Homo sapiens HYDIN (Hydrocephalus-inducing protein homolog) [Q4G0P3]

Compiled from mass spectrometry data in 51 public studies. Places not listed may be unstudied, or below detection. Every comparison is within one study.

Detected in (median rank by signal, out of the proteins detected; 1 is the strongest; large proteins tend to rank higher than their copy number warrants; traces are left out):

  skull — #600 of 3300 (1 study)
  sperm — #940 of 3300 (8 studies, middle half 620 to 1300)
  sputum — #840 of 2600 (1 study)
  Huh7 xenograft tumor (Homo sapiens with Mus musculus) — #1100 of 4400 (1 study)
  melanoma — #1500 of 7300 (1 study)
  meninges — #990 of 3100 (1 study)
  QH cells — #1200 of 3500 (1 study)
  sonicate fluid — #1000 of 2700 (1 study)
  MO3.13 cells — #770 of 1300 (1 study)
  kidney organoids — #1400 of 4200 (1 study)
  prostate tumor xenograft — #840 of 1500 (1 study)
  OE33 cells — #1300 of 3700 (1 study)
  fibroblastic foci — #1200 of 2700 (1 study)
  lung tumor — #2000 of 6800 (2 studies, 160 to 3800)
  nasal epithelium ALI culture — #1700 of 4300 (1 study)
  heart — #1600 of 4200 (1 study)
  skeletal muscle — #1800 of 4900 (2 studies, 840 to 2800)
  nasal epithelium ALI culture (Homo sapiens with Severe acute respiratory syndrome coronavirus 2) — #1700 of 4300 (1 study)
  subcutaneous adipose tissue — #1300 of 2200 (1 study)
  bronchoalveolar lavage fluid — #1900 of 4600 (1 study)
  small airway — #1500 of 2600 (1 study)
  honeycomb cyst airway — #1700 of 3500 (1 study)
  pancreas — #1500 of 2600 (1 study)
  HFF-1 cells — #1900 of 4000 (1 study)
  2102Ep cells — #1800 of 3200 (1 study)
  MD55A3 cells — #2900 of 7700 (1 study)
  ovarian tumor — #2600 of 6400 (1 study)
  hepatocyte spheroids — #2000 of 3700 (1 study)
  foreskin fibroblasts — #1900 of 3000 (1 study)
  adrenal gland — #3200 of 6300 (1 study)
  T-REx-293 cells — #3000 of 5200 (1 study)
  NT2-D1 cells — #3200 of 4800 (1 study)
  embryonic stem cells — #3900 of 6500 (2 studies, 1700 to 6100)
  LPS141 cells — #4000 of 6600 (1 study)
  HL-60 cells — #3800 of 5900 (1 study)
  PC-3 cells — #4800 of 9000 (1 study)
  Ramos cells — #4200 of 6600 (1 study)

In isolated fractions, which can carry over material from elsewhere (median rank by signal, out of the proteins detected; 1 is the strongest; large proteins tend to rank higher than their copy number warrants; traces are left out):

  MDA-MB-231 cells, mitochondria — #99 of 2100 (1 study)
  blood serum, extracellular vesicles (Homo sapiens with Mycobacterium tuberculosis) — #80 of 390 (1 study)
  blood serum, extracellular vesicles — #87 of 370 (1 study)
  T47D cells, mitochondria — #220 of 2100 (1 study)
  cerebrospinal fluid, depleted of abundant proteins — #140 of 750 (1 study)
  MCF-12F cells, mitochondria — #260 of 2100 (1 study)
  MRC-5 cells, membranes — #180 of 870 (1 study)
  MCF7 cells, extracellular vesicles — #490 of 2600 (1 study)
  ASC52telo cells, extracellular vesicles — #580 of 3700 (1 study)

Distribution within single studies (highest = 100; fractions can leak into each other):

  A375 cells 100, G-361 cells 88, SK-MEL-1 cells 67, SK-MEL-3 cells 64, down to SH-4 cells 28

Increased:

  long-term estrogen deprivation vs parental regular medium [human MCF7 breast cancer cells]: 1.9-fold (n=3)
  pancreatic ductal adenocarcinoma vs normal [formalin-fixed paraffin-embedded pancreas tissue from people]: 1.5-fold (n=9)
  CDS2 knockout vs control sgRNA [human SK-MEL-2 melanoma cells]: 2.1-fold (n=4)
  Nutlin-3a (24 h) vs DMSO, in RFX7 knock-out cells [human U2OS osteosarcoma cells]: 2.1-fold (n=10)

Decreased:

  day 3 vs day 0 of doxycycline-induced NGN3 differentiation [human NGN3-inducible iPSC-derived neurons (NGN3m line) differentiated in culture]: 1.8-fold (n=3)
  day 5 vs day 3 of doxycycline-induced NGN3 differentiation [human NGN3-inducible iPSC-derived neurons (NGN3m line) differentiated in culture]: quantified only in Day 3 (n=3)

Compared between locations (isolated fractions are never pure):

  FOXJ1-positive vs FOXJ1-negative epithelium [laser-microdissected epithelial cells from human fallopian tube lesions and high-grade serous carcinoma]: 1.8-fold higher (n=25)